Zymomonas mobilis ZMO1776 – Aminopeptidase

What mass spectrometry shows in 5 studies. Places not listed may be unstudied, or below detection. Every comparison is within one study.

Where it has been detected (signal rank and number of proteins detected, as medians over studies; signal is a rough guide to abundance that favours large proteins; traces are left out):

- cultured cells | #68 of 1500 (5 studies, 60 to 180)

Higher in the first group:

- oxygen exposure for 30 min vs anaerobic time zero [Zymomonas mobilis ZM4 cultures in minimal glucose medium]: 1.6× (n=3)
- oxygen exposure for 60 min vs anaerobic time zero [Zymomonas mobilis ZM4 cultures in minimal glucose medium]: 1.6× (n=3)
- oxygen exposure for 120 min vs anaerobic time zero [Zymomonas mobilis ZM4 cultures in minimal glucose medium]: 1.6× (n=3)
- sucrose-adapted growth vs glucose growth [cell pellets of Zymomonas mobilis ZM4 expressing Caulobacter crescentus glycosyl hydrolase GH3]: 1.5× (n=3)
- aerobic vs anaerobic growth, rich medium, growth phase [Zymomonas mobilis ZM4 cells grown in rich medium with glucose]: 3× (n=3)
- aerobic vs anaerobic growth, rich medium, stationary phase [Zymomonas mobilis ZM4 cells grown in rich medium with glucose]: 2.3× (n=3)
- 6 h vs first sample during ammonium-limited shift to N2 fixation [anaerobic minimal-medium cultures of Zymomonas mobilis ZM4 grown on glucose]: 1.7× (n=3)

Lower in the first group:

- 0.15 M isobutanol vs untreated minimal medium [Zymomonas mobilis ZM4 cultures grown anaerobically]: 1.5× (n=4)